# Schizosaccharomyces pombe ecm29 (Proteasome component ecm29)

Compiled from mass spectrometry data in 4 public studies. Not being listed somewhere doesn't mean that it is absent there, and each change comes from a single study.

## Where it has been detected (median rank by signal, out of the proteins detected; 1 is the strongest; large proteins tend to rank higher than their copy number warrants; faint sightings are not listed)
cultured cells | no. 1600 of 3000 (2 studies, 1200 to 2000)

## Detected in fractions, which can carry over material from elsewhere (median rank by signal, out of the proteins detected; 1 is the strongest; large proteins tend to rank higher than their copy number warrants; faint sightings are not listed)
cultured cells, culture medium | no. 710 of 2800 (1 study)

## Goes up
thiamine (6 h, slp1 repression) vs 0 h [fission yeast p41-nmt1:slp1 cells grown in EMM]: 1.5x (n=4)

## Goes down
phosphate-free medium for 24 h vs before starvation [Schizosaccharomyces pombe whole-cell lysates]: 1.3x
phosphate starvation for 12 h vs phosphate-replete medium [culture medium of Schizosaccharomyces pombe cells grown in defined synthetic medium for 12 h]: 1.9x (n=3)